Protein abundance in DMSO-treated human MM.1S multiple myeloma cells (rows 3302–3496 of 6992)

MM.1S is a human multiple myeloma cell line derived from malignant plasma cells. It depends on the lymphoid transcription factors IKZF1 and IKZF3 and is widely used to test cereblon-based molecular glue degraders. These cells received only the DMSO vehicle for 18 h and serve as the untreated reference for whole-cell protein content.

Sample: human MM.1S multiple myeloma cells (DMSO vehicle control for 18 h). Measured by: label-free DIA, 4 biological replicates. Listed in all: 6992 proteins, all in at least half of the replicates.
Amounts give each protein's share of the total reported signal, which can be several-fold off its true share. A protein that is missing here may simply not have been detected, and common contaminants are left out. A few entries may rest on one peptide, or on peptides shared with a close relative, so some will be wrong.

| rank | gene name | description | amount (ppm) |
| --- | --- | --- | --- |
| 3302 | CERS2 | Ceramide synthase 2 | 27 |
| 3303 | INIP | SOSS complex subunit C | 27 |
| 3304 | HOOK3 | Protein Hook homolog 3 | 27 |
| 3305 | PARG | Poly(ADP-ribose) glycohydrolase | 27 |
| 3306 | PREB | Guanine nucleotide-exchange factor SEC12 | 27 |
| 3307 | XIAP | E3 ubiquitin-protein ligase XIAP | 27 |
| 3308 | TXNDC11 | Thioredoxin domain-containing protein 11 | 27 |
| 3309 | ANAPC7 | Anaphase-promoting complex subunit 7 | 27 |
| 3310 | CD53 | Leukocyte surface antigen CD53 | 27 |
| 3311 | SPECC1L | Cytospin-A | 27 |
| 3312 | HOOK1 | Protein Hook homolog 1 | 27 |
| 3313 | PLEKHA2 | Pleckstrin homology domain-containing family A member 2 | 27 |
| 3314 | ASCC2 | Activating signal cointegrator 1 complex subunit 2 | 27 |
| 3315 | PPFIA1 | Liprin-alpha-1 | 27 |
| 3316 | GTF2E1 | General transcription factor IIE subunit 1 | 27 |
| 3317 | CRK | Adapter molecule crk | 27 |
| 3318 | DHX8 | ATP-dependent RNA helicase DHX8 | 27 |
| 3319 | MTM1 | Myotubularin | 27 |
| 3320 | PLBD2 | Putative phospholipase B-like 2 | 27 |
| 3321 | Mgu | Uroporphyrinogen-III synthase | 27 |
| 3322 | SACM1L | Phosphatidylinositol-3-phosphatase SAC1 | 27 |
| 3323 | SEC61A1 | Protein transport protein Sec61 subunit alpha isoform 1 | 27 |
| 3324 | CAST | Calpastatin | 27 |
| 3325 | SUDS3 | Sin3 histone deacetylase corepressor complex component SDS3 | 27 |
| 3326 | NOA1 | Nitric oxide-associated protein 1 | 27 |
| 3327 | ZBTB21 | Zinc finger and BTB domain-containing protein 21 | 27 |
| 3328 | GCLC | Glutamate--cysteine ligase catalytic subunit | 27 |
| 3329 | UMAD1 | UBAP1-MVB12-associated (UMA)-domain containing protein 1 | 27 |
| 3330 | SYTL1 | Synaptotagmin-like protein 1 | 27 |
| 3331 | ATP5MG | ATP synthase F(0) complex subunit g, mitochondrial | 27 |
| 3332 | DAGLB | Diacylglycerol lipase-beta | 27 |
| 3333 | SMAD4 | Mothers against decapentaplegic homolog 4 | 27 |
| 3334 | MRPL14 | Large ribosomal subunit protein uL14m | 27 |
| 3335 | EPG5 | Ectopic P granules protein 5 homolog | 27 |
| 3336 | POLR3C | DNA-directed RNA polymerase III subunit RPC3 | 27 |
| 3337 | UBR7 | Putative E3 ubiquitin-protein ligase UBR7 | 27 |
| 3338 | FLII | Protein flightless-1 homolog | 27 |
| 3339 | ICAM1 | Intercellular adhesion molecule 1 | 27 |
| 3340 | PGRMC1 | Membrane-associated progesterone receptor component 1 | 27 |
| 3341 | RASA4/RASA4B | Ras GTPase-activating protein 4 | 27 |
| 3342 | NOL8 | Nucleolar protein 8 | 27 |
| 3343 | AKAP17A | A-kinase anchor protein 17A | 27 |
| 3344 | PDS5B | Sister chromatid cohesion protein PDS5 homolog B | 27 |
| 3345 | NUDT16L1 | Tudor-interacting repair regulator protein | 27 |
| 3346 | VPS13D | Intermembrane lipid transfer protein VPS13D | 26 |
| 3347 | MIS18A | Protein Mis18-alpha | 26 |
| 3348 | PAXBP1 | PAX3- and PAX7-binding protein 1 | 26 |
| 3349 | SCAF1 | Splicing factor, arginine/serine-rich 19 | 26 |
| 3350 | NOTCH2 | Neurogenic locus notch homolog protein 2 | 26 |
| 3351 | MED15 | Mediator of RNA polymerase II transcription subunit 15 | 26 |
| 3352 | RCAN1 | Calcipressin-1 | 26 |
| 3353 | SP1 | Transcription factor Sp1 | 26 |
| 3354 | SLC30A9 | Proton-coupled zinc antiporter SLC30A9, mitochondrial | 26 |
| 3355 | SLC38A5 | Sodium-coupled neutral amino acid transporter 5 | 26 |
| 3356 | INTS7 | Integrator complex subunit 7 | 26 |
| 3357 | KNSTRN | Small kinetochore-associated protein | 26 |
| 3358 | ATG9A | Autophagy-related protein 9A | 26 |
| 3359 | BAG3 | BAG family molecular chaperone regulator 3 | 26 |
| 3360 | LSM5 | U6 snRNA-associated Sm-like protein LSm5 | 26 |
| 3361 | TONSL | Tonsoku-like protein | 26 |
| 3362 | TMC8 | Transmembrane channel-like protein 8 | 26 |
| 3363 | MTMR2 | Phosphatidylinositol-3,5-bisphosphate 3-phosphatase MTMR2 | 26 |
| 3364 | WDSUB1 | WD repeat, SAM and U-box domain-containing protein 1 | 26 |
| 3365 | AAR2 | Protein AAR2 homolog | 26 |
| 3366 | CERT1 | Ceramide transfer protein | 26 |
| 3367 | ATP2A3 | Sarcoplasmic/endoplasmic reticulum calcium ATPase 3 | 26 |
| 3368 | NDUFA13 | NADH dehydrogenase [ubiquinone] 1 alpha subcomplex subunit 13 | 26 |
| 3369 | EP400 | E1A-binding protein p400 | 26 |
| 3370 | MRPL3 | Large ribosomal subunit protein uL3m | 26 |
| 3371 | DDX19B | ATP-dependent RNA helicase DDX19B | 26 |
| 3372 | COMT | Catechol O-methyltransferase | 26 |
| 3373 | CARD16 | Caspase recruitment domain-containing protein 16 | 26 |
| 3374 | KIAA1143 | Uncharacterized protein KIAA1143 | 26 |
| 3375 | MAX | Protein max | 26 |
| 3376 | POLR1F | DNA-directed RNA polymerase I subunit RPA43 | 26 |
| 3377 | FAM120B | Constitutive coactivator of peroxisome proliferator-activated receptor gamma | 26 |
| 3378 | DERL1 | Derlin-1 | 26 |
| 3379 | COMMD10 | COMM domain-containing protein 10 | 26 |
| 3380 | MAVS | Mitochondrial antiviral-signaling protein | 26 |
| 3381 | RHOT2 | Mitochondrial Rho GTPase 2 | 26 |
| 3382 | PPIL4 | Peptidyl-prolyl cis-trans isomerase-like 4 | 26 |
| 3383 | PPM1F | Protein phosphatase 1F | 26 |
| 3384 | RPAIN | RPA-interacting protein | 26 |
| 3385 | NDUFB10 | NADH dehydrogenase [ubiquinone] 1 beta subcomplex subunit 10 | 26 |
| 3386 | KLC2 | Kinesin light chain 2 | 26 |
| 3387 | MRPS21 | Small ribosomal subunit protein bS21m | 26 |
| 3388 | MED18 | Mediator of RNA polymerase II transcription subunit 18 | 26 |
| 3389 | SPG21 | Maspardin | 26 |
| 3390 | SCO1 | Protein SCO1 homolog, mitochondrial | 26 |
| 3391 | MRPS12 | Small ribosomal subunit protein uS12m | 26 |
| 3392 | PUF60 | Poly(U)-binding-splicing factor PUF60 | 26 |
| 3393 | BRD1 | Bromodomain-containing protein 1 | 26 |
| 3394 | CDC37L1 | Hsp90 co-chaperone Cdc37-like 1 | 26 |
| 3395 | TPMT | Thiopurine S-methyltransferase | 26 |
| 3396 | MICALL1 | MICAL-like protein 1 | 26 |
| 3397 | COMMD7 | COMM domain-containing protein 7 | 26 |
| 3398 | SIKE1 | Suppressor of IKBKE 1 | 26 |
| 3399 | SURF6 | Surfeit locus protein 6 | 26 |
| 3400 | TST | Thiosulfate sulfurtransferase | 26 |
| 3401 | RAPGEF6 | Rap guanine nucleotide exchange factor 6 | 26 |
| 3402 | GCLM | Glutamate--cysteine ligase regulatory subunit | 25 |
| 3403 | CTPS2 | CTP synthase 2 | 25 |
| 3404 | CIB1 | Calcium and integrin-binding protein 1 | 25 |
| 3405 | RCC1L | RCC1-like G exchanging factor-like protein | 25 |
| 3406 | LRIT3 | Leucine-rich repeat, immunoglobulin-like domain and transmembrane domain-containing protein 3 | 25 |
| 3407 | KEAP1 | Kelch-like ECH-associated protein 1 | 25 |
| 3408 | CDC26 | Anaphase-promoting complex subunit CDC26 | 25 |
| 3409 | CRTC2 | CREB-regulated transcription coactivator 2 | 25 |
| 3410 | MTFR1L | Mitochondrial fission regulator 1-like | 25 |
| 3411 | MZT1 | Mitotic-spindle organizing protein 1 | 25 |
| 3412 | MBD3 | Methyl-CpG-binding domain protein 3 | 25 |
| 3413 | CORO1B | Coronin-1B | 25 |
| 3414 | TAF9/TAF9B | Transcription initiation factor TFIID subunit 9 | 25 |
| 3415 | RINL | Ras and Rab interactor-like protein | 25 |
| 3416 | CDCA5 | Sororin | 25 |
| 3417 | POLK | DNA polymerase kappa | 25 |
| 3418 | RUFY3 | Protein RUFY3 | 25 |
| 3419 | PRKAG1 | 5'-AMP-activated protein kinase subunit gamma-1 | 25 |
| 3420 | CISD2 | CDGSH iron-sulfur domain-containing protein 2 | 25 |
| 3421 | FOXK2 | Forkhead box protein K2 | 25 |
| 3422 | SLC25A22 | Mitochondrial glutamate carrier 1 | 25 |
| 3423 | ZCRB1 | Zinc finger CCHC-type and RNA-binding motif-containing protein 1 | 25 |
| 3424 | UTP23 | rRNA-processing protein UTP23 homolog | 25 |
| 3425 | FAM3C | Protein FAM3C | 25 |
| 3426 | DCTN5 | Dynactin subunit 5 | 25 |
| 3427 | PHF23 | PHD finger protein 23 | 25 |
| 3428 | OAS1 | 2'-5'-oligoadenylate synthase 1 | 25 |
| 3429 | ANAPC4 | Anaphase-promoting complex subunit 4 | 25 |
| 3430 | POLR3E | DNA-directed RNA polymerase III subunit RPC5 | 25 |
| 3431 | C17orf75 | Protein Njmu-R1 | 25 |
| 3432 | GPATCH11 | G patch domain-containing protein 11 | 25 |
| 3433 | CYB5A | Cytochrome b5 | 25 |
| 3434 | NFYA | Nuclear transcription factor Y subunit alpha | 25 |
| 3435 | CCNT1 | Cyclin-T1 | 25 |
| 3436 | HMG20A | High mobility group protein 20A | 25 |
| 3437 | CHMP3 | Charged multivesicular body protein 3 | 25 |
| 3438 | RRP7A | Ribosomal RNA-processing protein 7 homolog A | 25 |
| 3439 | GPATCH8 | G patch domain-containing protein 8 | 25 |
| 3440 | SMC5 | Structural maintenance of chromosomes protein 5 | 25 |
| 3441 | SPRYD4 | SPRY domain-containing protein 4 | 25 |
| 3442 | PEX1 | Peroxisomal ATPase PEX1 | 25 |
| 3443 | MRM3 | rRNA methyltransferase 3, mitochondrial | 25 |
| 3444 | RNF220 | E3 ubiquitin-protein ligase RNF220 | 25 |
| 3445 | MTMR6 | Phosphatidylinositol-3,5-bisphosphate 3-phosphatase MTMR6 | 25 |
| 3446 | DNAJC1 | DnaJ homolog subfamily C member 1 | 25 |
| 3447 | TACO1 | Translational activator of cytochrome c oxidase 1 | 25 |
| 3448 | PDPR | Pyruvate dehydrogenase phosphatase regulatory subunit, mitochondrial | 25 |
| 3449 | TMEM123 | Porimin | 25 |
| 3450 | SIRT5 | NAD-dependent protein deacylase sirtuin-5, mitochondrial | 25 |
| 3451 | CYB5R3 | NADH-cytochrome b5 reductase 3 | 25 |
| 3452 | ADGB | Androglobin | 25 |
| 3453 | MTMR10 | Myotubularin-related protein 10 | 25 |
| 3454 | TCAF2 | TRPM8 channel-associated factor 2 | 25 |
| 3455 | EIF4EBP2 | Eukaryotic translation initiation factor 4E-binding protein 2 | 25 |
| 3456 | ARK2N | Protein ARK2N | 25 |
| 3457 | ELP2 | Elongator complex protein 2 | 25 |
| 3458 | KIF4A/KIF4B | Chromosome-associated kinesin KIF4A | 25 |
| 3459 | YTHDC2 | 3'-5' RNA helicase YTHDC2 | 25 |
| 3460 | NUDCD1 | NudC domain-containing protein 1 | 25 |
| 3461 | CUSTOS | Protein CUSTOS | 25 |
| 3462 | ITCH | E3 ubiquitin-protein ligase Itchy homolog | 25 |
| 3463 | HDDC2 | 5'-deoxynucleotidase HDDC2 | 25 |
| 3464 | SPAST | Spastin | 25 |
| 3465 | KIF13B | Kinesin-like protein KIF13B | 25 |
| 3466 | TRAPPC9 | Trafficking protein particle complex subunit 9 | 25 |
| 3467 | POLRMT | DNA-directed RNA polymerase, mitochondrial | 25 |
| 3468 | EXOC8 | Exocyst complex component 8 | 25 |
| 3469 | XIRP2 | Xin actin-binding repeat-containing protein 2 | 24 |
| 3470 | GTF2H2/GTF2H2C | General transcription factor IIH subunit 2 | 24 |
| 3471 | DTNBP1 | Dysbindin | 24 |
| 3472 | MAST4 | Microtubule-associated serine/threonine-protein kinase 4 | 24 |
| 3473 | TRAF6 | TNF receptor-associated factor 6 | 24 |
| 3474 | MORC3 | MORC family CW-type zinc finger protein 3 | 24 |
| 3475 | ITGA4 | Integrin alpha-4 | 24 |
| 3476 | LTV1 | Protein LTV1 homolog | 24 |
| 3477 | EXOC2 | Exocyst complex component 2 | 24 |
| 3478 | PCYOX1L | Prenylcysteine oxidase 1-like | 24 |
| 3479 | SPPL2A | Signal peptide peptidase-like 2A | 24 |
| 3480 | RBMXL1 | RNA binding motif protein, X-linked-like-1 | 24 |
| 3481 | UBIAD1 | UbiA prenyltransferase domain-containing protein 1 | 24 |
| 3482 | CHCHD7 | Coiled-coil-helix-coiled-coil-helix domain-containing protein 7 | 24 |
| 3483 | SNF8 | Vacuolar-sorting protein SNF8 | 24 |
| 3484 | CRIPT | Cysteine-rich PDZ-binding protein | 24 |
| 3485 | MED17 | Mediator of RNA polymerase II transcription subunit 17 | 24 |
| 3486 | GNE | Bifunctional UDP-N-acetylglucosamine 2-epimerase/N-acetylmannosamine kinase | 24 |
| 3487 | RAB31/RAB22A | Ras-related protein Rab-31 | 24 |
| 3488 | SPIN1 | Spindlin-1 | 24 |
| 3489 | MRPL42 | Large ribosomal subunit protein mL42 | 24 |
| 3490 | FRMD8 | FERM domain-containing protein 8 | 24 |
| 3491 | TAF4 | Transcription initiation factor TFIID subunit 4 | 24 |
| 3492 | PHKG2 | Phosphorylase b kinase gamma catalytic chain, liver/testis isoform | 24 |
| 3493 | SDSL | Serine dehydratase-like | 24 |
| 3494 | COPS7A | COP9 signalosome complex subunit 7a | 24 |
| 3495 | SIRT2 | NAD-dependent protein deacetylase sirtuin-2 | 24 |
| 3496 | DHRS4/DHRS4L1 | Dehydrogenase/reductase SDR family member 4 | 24 |